# Integral membrane protein GPR137B (GPR137B), Homo sapiens

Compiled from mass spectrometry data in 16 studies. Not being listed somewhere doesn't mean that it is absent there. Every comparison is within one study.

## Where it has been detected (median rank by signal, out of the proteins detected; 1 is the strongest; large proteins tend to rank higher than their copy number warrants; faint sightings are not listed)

- iPSC-derived macrophages  rank 3500 of 7200 (2 studies, 3000 to 4000)
- monocyte-derived macrophages  rank 3800 of 5800 (1 study)
- kidney  rank 4300 of 6400 (1 study)
- melanoma cells  rank 4700 of 7400 (1 study)
- HEK293 cells  rank 5400 of 7900 (2 studies)

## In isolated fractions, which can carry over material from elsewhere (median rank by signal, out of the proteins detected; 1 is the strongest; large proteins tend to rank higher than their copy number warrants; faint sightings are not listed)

- A549 cells, late endosomes (Homo sapiens with Influenza A virus)  rank 1100 of 7200 (1 study)

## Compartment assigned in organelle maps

- plasma membrane (UniProt gives lysosome)  SGBS adipocytes

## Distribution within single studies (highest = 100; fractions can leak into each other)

- HCC1419 cells 100, MDA-MB-157 cells 94, T47D cells 75, HCC1143 cells 73, down to CAL-51 cells 57

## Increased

- conversion into adipocyte-like cells vs non-converted fibroblasts, in normal human dermal fibroblasts cultured in vitro: 4.8x (n=6)
- Inflachromene (5 days) vs untreated, in proliferative early-passage human IMR90 lung fibroblasts: quantified only in Inflachromene (n=3)
- replicative senescent vs proliferative cells, in human IMR90 lung fibroblasts: quantified only in Senescent (n=4)
- differentiation for 10 days vs undifferentiated, wild type, in human SH-SY5Y neuroblastoma cells: 2.5x (n=3)

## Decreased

- M1 polarization (LPS + IFN-gamma) vs M2 polarization (IL-4 + IL-13), in in vitro polarized macrophages derived from blood monocytes of healthy donors: 2.4x (n=3)

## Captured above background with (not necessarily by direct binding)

- 673A-Ald probe pull-down vs DMSO no-probe control, in streptavidin pull-downs from human cells with doxycycline-induced NRAS Q61R expression after 14 days of senescence induction: quantified only in 673A-Ald probe (n=4)
- 673A-MA probe pull-down vs DMSO no-probe control, in streptavidin pull-downs from human cells with doxycycline-induced NRAS Q61R expression after 14 days of senescence induction: quantified only in 673A-MA probe (n=4)

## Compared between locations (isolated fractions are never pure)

- late vs early endosomes, infected without amphotericin B, in Homo sapiens A549 cells: 6.1x higher (n=3)

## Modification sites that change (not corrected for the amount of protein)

- S330 phosphorylation (O60478): 10% serum (10 min) vs untreated, in human cardiac myocytes (HCM) in culture: 2.5x higher (n=4)